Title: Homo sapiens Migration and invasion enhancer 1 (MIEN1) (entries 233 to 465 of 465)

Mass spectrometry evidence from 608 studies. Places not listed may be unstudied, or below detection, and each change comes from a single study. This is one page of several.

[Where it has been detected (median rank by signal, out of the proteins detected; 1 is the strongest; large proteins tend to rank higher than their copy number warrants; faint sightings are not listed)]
* pancreatic stellate cells; no. 2600 of 4200 (1 study)
* HMC3 cells; no. 3600 of 8100 (2 studies, 3400 to 3700)
* medulloblastoma; no. 3500 of 7700 (2 studies, 3500 to 3600)
* pericytes (Homo sapiens with Human immunodeficiency virus 1 with Severe acute respiratory syndrome coronavirus 2); no. 3200 of 6500 (1 study)
* RPE-1 cells; no. 2700 of 4600 (1 study)
* AC16 cells; no. 3200 of 6500 (2 studies, 3100 to 3400)
* SK-MEL-147 cells; no. 3600 of 8000 (1 study)
* cardiac organoids; no. 2900 of 5200 (2 studies, 2100 to 3800)
* Kasumi-1 cells; no. 2600 of 4200 (1 study)
* left atrium; no. 3000 of 5300 (1 study)
* pluripotent stem cells; no. 3100 of 5600 (1 study)
* A549 cells (Homo sapiens with Severe acute respiratory syndrome coronavirus 2); no. 3200 of 6000 (2 studies, 2800 to 3500)
* skin organoid epidermis; no. 3400 of 7100 (1 study)
* bone marrow mesenchymal stromal cells; no. 3100 of 5800 (1 study)
* enteroids; no. 3300 of 6300 (1 study)
* NALM-6 cells; no. 3700 of 8100 (1 study)
* A375 cells; no. 3300 of 6200 (9 studies, middle half 2700 to 3500)
* THP-1 macrophages; no. 3100 of 5500 (4 studies, 1700 to 3800)
* right atrium; no. 3000 of 5200 (2 studies, 2900 to 3100)
* embryonic stem cells; no. 3900 of 9000 (3 studies, 2100 to 4400)
* U937 cells; no. 3300 of 6400 (3 studies, 2600 to 3600)
* A549-ACE2 cells (Homo sapiens with Severe acute respiratory syndrome-related coronavirus); no. 3200 of 5700 (1 study)
* T-ALL cells; no. 3600 of 7500 (1 study)
* JHOC-5 cells; no. 3500 of 6900 (2 studies, 1900 to 5000)
* MIA PaCa-2 cells; no. 3300 of 6100 (4 studies, 2400 to 5200)
* articular chondrocytes; no. 3600 of 7200 (1 study)
* fibroblasts; no. 2900 of 4700 (3 studies, 2100 to 3700)
* Ishikawa cells; no. 2600 of 3900 (1 study)
* HepAD38 cells; no. 2800 of 4400 (1 study)
* OPM-2 cells; no. 3800 of 8100 (1 study)
* ovarian tumor; no. 3600 of 7300 (3 studies, 3100 to 4200)
* cancer-associated fibroblasts; no. 3500 of 6700 (2 studies, 3400 to 3500)
* urinary bladder; no. 2900 of 4600 (1 study)
* A549-ACE2 cells (Homo sapiens with Severe acute respiratory syndrome coronavirus 2); no. 3200 of 5400 (2 studies, 3000 to 3300)
* pancreatic cancer cells; no. 3600 of 7000 (2 studies)
* A1847 cells; no. 2900 of 4400 (1 study)
* lung microvascular endothelial cells; no. 2900 of 4600 (1 study)
* BJ-5ta cells; no. 3500 of 6400 (1 study)
* cerebral organoids; no. 3500 of 6500 (4 studies, 2100 to 3700)
* pancreatic duct-like organoids; no. 3100 of 5200 (2 studies, 2900 to 3400)
* GAMG cells; no. 3600 of 7000 (2 studies, 2700 to 4500)
* A549-hACE2 cells (Homo sapiens with Severe acute respiratory syndrome coronavirus 2); no. 3600 of 6700 (1 study)
* transplanted colon organoids; no. 3600 of 6700 (1 study)
* iPSC-derived cardiomyocytes; no. 3600 of 6500 (3 studies, 2200 to 3800)
* NT2-D1 cells; no. 3100 of 5000 (1 study)
* nasal epithelium ALI culture; no. 2900 of 4300 (1 study)
* memory T cells; no. 3300 of 5500 (1 study)
* SUM159PT cells; no. 3400 of 6000 (4 studies, 3000 to 3500)
* A549-hACE2 cells; no. 3600 of 6700 (1 study)
* WaGa cells (Homo sapiens with Merkel cell polyomavirus); no. 2900 of 4200 (1 study)
* cancer cell lines; no. 3600 of 6600 (1 study)
* sperm; no. 3200 of 5000 (3 studies, 2800 to 3200)
* SW620 cells; no. 3800 of 7200 (1 study)
* high-grade glioma; no. 3000 of 4600 (1 study)
* nasal epithelium ALI culture (Homo sapiens with Severe acute respiratory syndrome coronavirus 2); no. 3000 of 4300 (1 study)
* gastric cancer cell lines; no. 3900 of 7500 (1 study)
* RCC4 cells; no. 3600 of 6300 (1 study)
* A375R cells; no. 3400 of 5600 (1 study)
* colon cancer cells; no. 3600 of 6100 (1 study)
* JeKo-1 cells; no. 3400 of 5500 (1 study)
* pericytes; no. 3700 of 6500 (1 study)
* BLM cells; no. 4100 of 7700 (1 study)
* MEL202 R625G-DEG cells; no. 4100 of 7900 (1 study)
* MCF10A cells; no. 4000 of 7400 (3 studies, 1200 to 4600)
* iPSC-derived astrocytes (Homo sapiens with JC polyomavirus); no. 4000 of 7600 (1 study)
* 293T cells; no. 4100 of 7600 (1 study)
* LP-1 cells; no. 4200 of 8100 (1 study)
* U1 cells (Homo sapiens with Human immunodeficiency virus 1); no. 3800 of 6400 (1 study)
* 1321N1 cells; no. 4900 of 11000 (1 study)
* head and neck squamous cell carcinoma tumor; no. 4500 of 9200 (1 study)
* HFF-1 cells (Homo sapiens with Human betaherpesvirus 5); no. 3300 of 5100 (1 study)
* kidney tubulointerstitium; no. 3900 of 6800 (1 study)
* naive T cells; no. 3500 of 5400 (1 study)
* 293T cells (Homo sapiens with Severe acute respiratory syndrome coronavirus 2); no. 4100 of 7600 (1 study)
* T-REx-293 cells; no. 3400 of 5200 (1 study)
* LM3 cells; no. 3500 of 5300 (1 study)
* EA.hy926 cells; no. 4300 of 7900 (2 studies, 3400 to 5100)
* iPSC-derived neural cells; no. 4400 of 8300 (1 study)
* MOLT-4 cells; no. 3800 of 6100 (1 study)
* HFFF-TERT fibroblasts (Homo sapiens with human cytomegalovirus); no. 4200 of 7300 (1 study)
* exocrine pancreas parenchyma; no. 3800 of 5900 (1 study)
* testis; no. 3800 of 5700 (1 study)
* KCNR cells; no. 4700 of 8700 (1 study)
* DAOY cells; no. 4200 of 7000 (1 study)
* iPSC-derived myoblasts; no. 3800 of 5700 (1 study)
* A-498 cells; no. 4400 of 7400 (1 study)
* Huh7 cells (Homo sapiens with Severe acute respiratory syndrome coronavirus 2); no. 4400 of 7600 (1 study)
* PL-21 cells; no. 3900 of 5700 (1 study)
* HUVEC-CS cells; no. 3900 of 5900 (1 study)
* ARPE-19 cells; no. 4700 of 8300 (1 study)
* MAST109 cells; no. 4800 of 8700 (1 study)
* cultured cancer cells; no. 4700 of 8300 (1 study)
* HFFF2 cells; no. 4200 of 6700 (1 study)
* colon organoids; no. 4500 of 7500 (1 study)
* NCI-H1975 cells; no. 4600 of 7900 (1 study)
* KG-1a cells; no. 4000 of 6000 (1 study)
* lentoid bodies; no. 4900 of 8700 (1 study)
* SaOS-2 cells; no. 4400 of 7000 (1 study)
* retinal pigment epithelium; no. 4400 of 7100 (1 study)
* peripheral blood leukemia cells; no. 3900 of 5600 (1 study)
* cortical organoids; no. 4100 of 6100 (1 study)
* NB4 cells; no. 4100 of 6000 (1 study)
* MDA-MB-468 cells; no. 4900 of 8800 (2 studies, 3200 to 6700)
* ovarian clear cell carcinoma cells; no. 4200 of 6100 (1 study)
* fibroblasts (Homo sapiens with human cytomegalovirus); no. 4300 of 6600 (1 study)
* induced pluripotent stem cells; no. 4700 of 7800 (6 studies, 3700 to 5600)
* HFFF2 cells (Homo sapiens with Human betaherpesvirus 5); no. 4400 of 6800 (1 study)
* OCI-Ly1 cells; no. 4800 of 7900 (1 study)
* UT-7 cells; no. 4100 of 5900 (1 study)
* TT cells; no. 4800 of 8100 (1 study)
* liver sinusoidal endothelial cells; no. 4400 of 6800 (1 study)
* patient-derived tumoroids; no. 4400 of 6600 (1 study)
* SNU-C5 cells; no. 4800 of 8000 (1 study)
* PSN1 cells; no. 5100 of 8900 (1 study)
* RC-K8 cells; no. 4800 of 7800 (1 study)
* placenta barrier model; no. 4600 of 7000 (1 study)
* embryoid bodies; no. 4700 of 7200 (1 study)
* SNU-C5 cells (Homo sapiens with Escherichia coli); no. 5300 of 9100 (1 study)
* 1BR3-hTERT cells; no. 4800 of 7400 (1 study)
* KBM-7 cells; no. 4900 of 7500 (1 study)
* NCI-H929 cells; no. 5400 of 8500 (1 study)
* HFFF-TERT fibroblasts (Homo sapiens with Human betaherpesvirus 5); no. 5300 of 7800 (1 study)
* LS180 cells; no. 6300 of 11000 (1 study)
* Mast97 cells; no. 5700 of 8700 (1 study)
* prefrontal cortex; no. 5700 of 8500 (1 study)

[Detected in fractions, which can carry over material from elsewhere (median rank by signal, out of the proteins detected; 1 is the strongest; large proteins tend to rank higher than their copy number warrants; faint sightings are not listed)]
* P493-6 cells, membranes; no. 530 of 2700 (1 study)
* HEK293F cells, cytosol; no. 570 of 2900 (1 study)
* MDA-MB-231 cells, membranes; no. 940 of 4300 (1 study)
* MDA-MB-231 cells, cytosol; no. 980 of 4200 (1 study)
* brain white matter, myelin; no. 1000 of 4600 (1 study)
* SW480 cells, culture medium; no. 1100 of 5100 (1 study)
* LS1034 cells, culture medium; no. 1600 of 5700 (1 study)
* IMR-90 cells, soluble fraction; no. 1900 of 7100 (1 study)

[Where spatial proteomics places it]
* cytosol; NCI-H1975 cells, Flp-In 293 cells, HEK293 cells, SGBS adipocytes, SGBS preadipocytes, A549 cells

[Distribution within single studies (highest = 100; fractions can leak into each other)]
* haematopoietic and lymphoid cancer cell lines 100, stomach cancer cell lines 85, large intestine cancer cell lines 71, skin cancer cell lines 60, down to biliary tract cancer cell lines 33
* HCC1954 cells 100, HCC1569 cells 74, SK-BR-3 cells 35, BT-549 cells 14, down to HCC1187 cells 10
* HCC1419 cells 100, T47D cells 14, BT-20 cells 10, HCC38 cells 10, down to SUM149PT cells 8
* foreskin fibroblasts 100, embryoid bodies 21, induced pluripotent stem cells 17
* RKO cells 100, HT-29 cells 53, induced pluripotent stem cells 24
* foreskin fibroblasts 100, embryoid bodies 91, embryonic stem cells 55
* foreskin fibroblasts 100, embryoid bodies 68, embryonic stem cells 38
* SK-MEL-1 cells 100, SH-4 cells 60, G-361 cells 53, SK-MEL-3 cells 49, down to RPMI-7951 cells 19
* KARPAS-45 cells 100, MOLT-3 cells 92, COG-LL-332h cells 87, Jurkat cells 87, down to DND-41 cells 38
* SNU-387 cells 100, PH5CH hepatocytes 57, Hep3B cells 44, HLE cells 42, down to HuH-6 cells 5
* NCI-H2030 cells 100, Jurkat cells 70, A431 cells 67, MCF7 cells 65, down to NCI-H1975 cells 33
* SNU-387 cells 100, PH5CH-LTm cells 78, PH5CM-LTb1 cells 69, PH5CH cells 57, down to Huh-6 cells 5
* SK-OV-3 cells 100, IGROV1 cells 23, CaOV3 cells 22, JHOC-5 cells 19, down to NIH:OVCAR-3 cells 13
* fractions of neural stem cells: cytosol 100, whole 81, nucleus 14

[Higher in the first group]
* 22Rv1 prostate cancer cells vs benign RWPE-1 cells, both in MEM, in human 22Rv1 prostate cancer cells vs human RWPE-1 benign prostate epithelial cells: 1.5x (n=3)
* doxycycline-induced EWSR1-FLI1 knockdown vs untreated, in human A673 Ewing sarcoma cells with doxycycline-inducible EWSR1-FLI1 shRNA: 1.7x (n=3)
* IFN-gamma vs untreated, in concentrated conditioned medium of human bone marrow-derived multipotent stromal cells cultured in serum-free medium: 1.9x (n=4)
* SARS-CoV-2 infection (24 h) vs mock, in human Calu-3 cells: 1.7x (n=3)
* day 43 vs day 0 of differentiation, in human cerebral organoids derived from stem cells: 2.3x (n=4)
* day 70 vs day 0 of differentiation, in human cerebral organoids derived from stem cells: 3.7x (n=4)
* day 120 vs day 0 of differentiation, in human cerebral organoids derived from stem cells: 3.6x (n=4)
* embryoid body differentiation vs undifferentiated stem cells, in embryoid bodies differentiated from human H9 embryonic stem cells vs human H9 embryonic stem cells: 1.6x (n=3)
* embryoid body differentiation vs undifferentiated stem cells, in embryoid bodies differentiated from human HS980 embryonic stem cells vs human HS980 embryonic stem cells: 1.8x (n=3)
* gefitinib-resistant HCC827/GR vs parental HCC827, in human HCC827 lung adenocarcinoma cells: 1.8x (n=3)
* HNF4A DNA-binding domain deletion vs wild type, at day 16, in immature hepatocytes (day 16 of differentiation) derived from human embryonic stem cells: 1.6x (n=4)
* Inflachromene (5 days) vs untreated, in proliferative early-passage human IMR90 lung fibroblasts: 2x (n=3)
* day 7 of neuronal induction vs undifferentiated iPSCs, in human iPSC-derived cells carrying doxycycline-inducible NGN2, cultured feeder-free: 2.4x (n=3)
* day 14 of neuronal induction vs undifferentiated iPSCs, in human iPSC-derived cells carrying doxycycline-inducible NGN2, cultured feeder-free: 1.5x (n=3)
* day 17 of differentiation vs day 0 iPSCs, in human Ff-I01 iPSCs differentiated into hepatocyte-like cells in 2D culture: 1.7x (n=2)
* day 21 of differentiation vs day 0 iPSCs, in human Ff-I01 iPSCs differentiated into hepatocyte-like cells in 2D culture: 2x (n=3)
* LNCaP prostate cancer cells vs benign RWPE-1 cells, both in MEM, in human LNCaP prostate cancer cells vs human RWPE-1 benign prostate epithelial cells: 1.6x (n=3)
* 10 nM R1881 vs ethanol vehicle, in human LNCaP cells grown in charcoal-stripped serum medium: 1.6x (n=3)
* day 15 of differentiation vs day 0, wild type, in human LUHMES cells differentiated towards neurons in culture: 1.5x (n=3)
* Melbourne Medium vs conventional DMEM, both in 2D culture, in human MCF-7 breast cancer cells: quantified only in 2D Melbourne (n=4)
* palbociclib (7 days) vs DMSO, in serum-containing medium, in human MDA-MB-231 breast cancer cells: 1.4x (n=2)
* palbociclib (7 days) vs DMSO, in serum-free culture medium of human MDA-MB-231 breast cancer cells: 1.4x (n=3)
* formalin-fixed paraffin-embedded vs fresh frozen preservation, in WHO grade I meningioma tumour tissue from patients: 2.3x (n=8)
* IGF1 supplementation vs none, day 3 of differentiation, in primary human myotubes differentiated in culture from skeletal muscle myoblasts in serum-free medium: 1.6x (n=4)
* day 10 vs day 1 of differentiation, without IGF1, in primary human myotubes differentiated in culture from skeletal muscle myoblasts in serum-free medium: 2x (n=4)
* BCL2 inhibitor (72 h) vs DMSO, in human high-grade serous ovarian cancer cells: 1.7x (n=3)
* MEK inhibitor (72 h) vs DMSO, in human high-grade serous ovarian cancer cells: 1.5x (n=3)
* 100 nM IMP1088 for 18 h vs DMSO, in membrane proteins enriched by Triton X-114 phase separation from human P493-6 cells: 2x (n=4)
* β-boswellic acid (50 µM, 48 h) vs untreated, in human PC-3 prostate cancer cells: 1.6x (n=3)
* 10 µM TBBPA vs DMSO (8 days), in in vitro differentiated human SGBS adipocytes: 2.2x (n=4)
* 10 µM TBBPS vs DMSO (8 days), in in vitro differentiated human SGBS adipocytes: 1.8x (n=4)
* FT671 vs DMSO, undifferentiated, in human SH-SY5Y neuroblastoma cells: 1.7x (n=3)
* 8 days vs 0 min of differentiation, in human pluripotent stem cells differentiating into cerebral organoids: 1.5x (n=4)
* hypoxia vs normoxia, both at pH 7.4, in human SW1222 colorectal cancer cells: 2.6x (n=3)
* TNF plus cycloheximide (24 h) vs before treatment, in culture supernatant of human THP-1 cells: 2.9x (n=4)

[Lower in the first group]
* adipogenic differentiation (14 days) vs undifferentiated, in human bone marrow-derived mesenchymal stromal cells expanded in culture: 7x (n=5)
* bone marrow (immature) reticulocytes vs circulating reticulocytes, in human bone marrow reticulocytes vs human circulating reticulocytes isolated from peripheral blood: quantified only in circulating reticulocytes (n=4)
* rosiglitazone vs solvent control, in adipocytes differentiated in culture from stromal vascular fraction cells of human subcutaneous adipose tissue: 2.7x (n=7)
* STIL vs FOXJ1-negative epithelium, in laser-microdissected epithelial cells from human fallopian tube lesions and high-grade serous carcinoma: 1.8x (n=8)
* FAM134A/B/C triple knockout vs wild type, in day-12 induced neurons derived from human H9 embryonic stem cells: 1.4x (n=3)
* FAM134A/B/C and TEX264 quadruple knockout vs wild type, in day-12 induced neurons derived from human H9 embryonic stem cells: 1.3x (n=3)
* iPSC 201B7 vs parental dermal fibroblasts, in human induced pluripotent stem cells 201B7 vs human dermal fibroblasts HDF1388 in culture: 4.7x (n=3)
* lesional psoriasis skin vs healthy control skin, in laser-microdissected inner epidermis (excluding stratum corneum) of human skin biopsies: 1.7x (n=8)
* WEHI-092 (10 µM, 24 h) vs DMSO, in human MDA-MB-231 breast cancer cells: 1.6x (n=4)
* dexamethasone plus spironolactone 10 µM vs solvent control, in human MM1.S multiple myeloma cells: 1.5x (n=4)
* crenolanib plus HPI-1 combination vs DMSO control, in human MOLM-14 acute myeloid leukemia cells: 1.3x (n=3)
* radioresistant OE33R vs parental radiosensitive OE33P, in human OE33 oesophageal adenocarcinoma cells: 1.6x (n=4)
* signet ring carcinoma cells vs non-cancerous epithelial cells, in laser-microdissected cells from formalin-fixed prostate tissue of a patient with signet ring cell carcinoma: 1.5x (n=3)
* day 18 vs day 0 of neuronal induction, 3D culture, in human ReNcell neural stem cells differentiated into neurons: 1.4x (n=2)
* 48 h after enzymatic dissociation vs undissociated monolayer, in human induced pluripotent stem cell-derived retinal pigment epithelium monolayers: 1.6x (n=3)
* 2 days after wounding vs 1 day after wounding, in full-thickness skin biopsies from leg wounds of healthy older adults: 1.8x (n=14)
* 7 days after wounding vs 1 day after wounding, in full-thickness skin biopsies from leg wounds of healthy older adults: 1.7x (n=14)
* 20 nm ammonium gold nanoparticles (15 µg/mL, 24 h) vs untreated, in undifferentiated human THP-1 monocytic cells: 1.6x (n=3)
* Semliki Forest virus infection vs mock, in human THP-1 cells: 2.9x (n=4)
* MVA infection (12 h) vs mock-infected (12 h), in PMA-differentiated human THP-1 macrophages: 1.5x (n=2)
* MVA infection with cytosine arabinoside (12 h) vs mock-infected (12 h), in PMA-differentiated human THP-1 macrophages: 1.8x (n=2)
* TBXT-inhibiting DARPin D4 vs control DARPin E3_5, both with non-targeting sgRNA, in human UM-Chor1 chordoma cells expressing Cas9: 1.8x (n=3)
* TBXT-inhibiting DARPin D4 vs control DARPin E3_5, both with IGFBP3 knockout, in human UM-Chor1 chordoma cells expressing Cas9: 1.7x (n=3)
* CKD stage 3 vs healthy controls, in urine of adult people: 5.2x (n=6)
* CKD stage 5 vs healthy controls, in urine of adult people: 15x (n=6)
* CKD stage 5 vs CKD stage 1, in urine of adult people: 3.6x (n=9)
* recipients 4 weeks after transplantation vs donors before transplantation, in urine of people in living kidney transplantation: 2.6x (n=23)

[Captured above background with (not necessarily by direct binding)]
* APEX2-ULK1 vs APEX2 alone, both with FIP200 siRNA, in APEX2 proximity-labelling streptavidin pull-downs from human HEK293 Flp-In T-REx cells: 3x (n=3)
* 673A-MA probe pull-down vs DMSO no-probe control, in streptavidin pull-downs from human cells with doxycycline-induced NRAS Q61R expression after 14 days of senescence induction: quantified only in 673A-MA probe (n=4)

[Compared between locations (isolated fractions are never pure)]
* density fraction 4 (endo-lysosomal-enriched EVs) vs fraction 1 (plasma membrane-enriched EVs), in extracellular vesicles isolated by density gradient from postmortem brain tissue of individuals with Alzheimer's disease: 5.1x higher (n=8)
* nucleus vs cytosol, resting cells, in Homo sapiens CD4+ T cells: 3.5x lower (n=3)
* membrane/organelle fraction vs cytosol, resting cells, in Homo sapiens CD4+ T cells: 1.7x lower (n=3)
* isolated cerebral vessels vs bulk cortical tissue, in cortical brain tissue of healthy adult humans: 4.7x lower (n=4)
* fibroblasts vs iPSCs, in Homo sapiens: 5.9x higher (n=3)
* foreskin fibroblasts vs H9 embryonic stem cells, in Homo sapiens: 1.7x higher (n=3)
* foreskin fibroblasts vs HS980 embryonic stem cells, in Homo sapiens: 2.6x higher (n=3)
* HepG2 cells vs PH5CH hepatocytes, in Homo sapiens: 4.9x lower (n=3)
* hiPS cells vs HEK293 cells, both carrying inducible KRAB-dCas9, in Homo sapiens: 3x lower (n=3)
* MoVes vs small EVs, in extracellular vesicles from human MDA-MB-231 breast cancer cells: 2.1x higher (n=3)
* nucleus vs whole cell input, in human neural stem cells: 4.6x lower (n=4)
* nucleus vs cytosol, in human neural stem cells: 5.8x lower (n=4)
* hSYN1::dTomato+ neurons vs SOX2::EGFP+ progenitors at day 40, in Homo sapiens: 1.4x higher (n=3)
* hSYN1::dTomato+ neurons vs SOX2::EGFP+ progenitors at day 60, in Homo sapiens: 1.7x higher (n=3)
* hSYN1::dTomato+ neurons vs SOX2::EGFP+ progenitors at day 90, in Homo sapiens: 1.4x higher (n=3)
* PC3 vs 22RV1 cells, both vehicle controls in full medium, in Homo sapiens: 2.6x lower (n=2)
* RKO cells vs iPSCs, in Homo sapiens: 4x higher (n=3)
* skull vs pelvis, in Homo sapiens: 1.7x higher (n=15)
* whole adipose tissue vs stromal vascular fraction, in Homo sapiens: 1.6x higher (n=7)
* white matter vs cortex in control brain, in laser-microdissected formalin-fixed post-mortem human brain tissue: 2.3x higher (n=3)

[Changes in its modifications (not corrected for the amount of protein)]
* T101 phosphorylation (Q9BRT3): 30 min anti-IgM stimulation vs unstimulated, both with DMSO solvent, in human BL-2 Burkitt lymphoma cells: 2.3x higher (n=2)